== Map9 – Microtubule-associated protein 9, Rattus norvegicus ==

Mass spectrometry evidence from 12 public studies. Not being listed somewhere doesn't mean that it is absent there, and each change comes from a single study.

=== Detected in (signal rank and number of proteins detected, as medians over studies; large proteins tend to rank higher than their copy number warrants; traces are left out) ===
- medial prefrontal cortex — #1800 of 4500 (1 study)
- nucleus accumbens — #2600 of 5900 (2 studies, 2200 to 2900)
- cortical neurons — #2400 of 4700 (1 study)
- medial amygdala — #2400 of 4500 (1 study)
- hippocampus — #2800 of 5600 (5 studies, 2100 to 2900)
- INS-1 cells — #2700 of 5000 (1 study)
- INS-1E cells — #4400 of 10000 (1 study)
- frontal cortex — #3800 of 5800 (2 studies, 3200 to 4400)

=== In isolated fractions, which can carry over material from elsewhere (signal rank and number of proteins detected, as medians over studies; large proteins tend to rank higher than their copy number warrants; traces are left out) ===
- INS-1E cells, nucleus — #1000 of 9300 (1 study)

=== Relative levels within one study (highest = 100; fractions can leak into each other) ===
- fractions of INS-1E cells: nucleus 100, whole 9, membranes 2

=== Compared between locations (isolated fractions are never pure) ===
- Rattus norvegicus INS-1E cells; membrane fraction vs total lysate: 4.7x lower (n=3)
- Rattus norvegicus INS-1E cells; nucleus vs total lysate: 11x higher (n=3)